## Vaccinia virus OPG201 – Interleukin-1-binding protein

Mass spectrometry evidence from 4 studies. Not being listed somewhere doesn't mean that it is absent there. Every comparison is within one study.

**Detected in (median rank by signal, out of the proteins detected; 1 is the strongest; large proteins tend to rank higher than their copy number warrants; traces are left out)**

  HFFF-TERT fibroblasts (Homo sapiens with Vaccinia virus) [rank 2100 of 7200 (1 study)]

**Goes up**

  vaccinia virus 6 h vs 18 h mock, in human HFFF-TERT fibroblasts: 4.3x (n=3)
  vaccinia virus 8 h vs 18 h mock, in human HFFF-TERT fibroblasts: 15x (n=3)
  vaccinia virus 12 h vs 18 h mock, in human HFFF-TERT fibroblasts: 31x (n=3)
  vaccinia virus 18 h vs 18 h mock, in human HFFF-TERT fibroblasts: 36x (n=3)
  vaccinia virus vs mock, both with AraC for 6 h, in human HFFF-TERT fibroblasts: 1.9x (n=3)
  vaccinia virus infection (18 h) vs mock, in human HFFF-TERT fibroblasts, cell-surface glycoprotein enrichment: 6.3x (n=2)
  MVA infection (4 h) vs mock-infected, in human HFFF-TERT telomerase-immortalised foreskin fibroblasts: 5.2x (n=2)
  MVA infection (8 h) vs mock-infected, in human HFFF-TERT telomerase-immortalised foreskin fibroblasts: 25x (n=2)
  MVA infection (12 h) vs mock-infected, in human HFFF-TERT telomerase-immortalised foreskin fibroblasts: 37x (n=2)
  MVA infection (18 h) vs mock-infected, in human HFFF-TERT telomerase-immortalised foreskin fibroblasts: 42x (n=2)
  vvDD-IL15 vaccinia virus infection vs mock, in human PANC-1 pancreatic carcinoma cells: 6.7x (n=4)
  vvDD-IL2 vaccinia virus infection vs mock, in human PANC-1 pancreatic carcinoma cells: 4.8x (n=4)

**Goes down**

  MG132 (from 2 h after infection) vs no MG132, in vaccinia virus infection at 12 h, in human HFFF-TERT fibroblasts: 5.3x (n=3)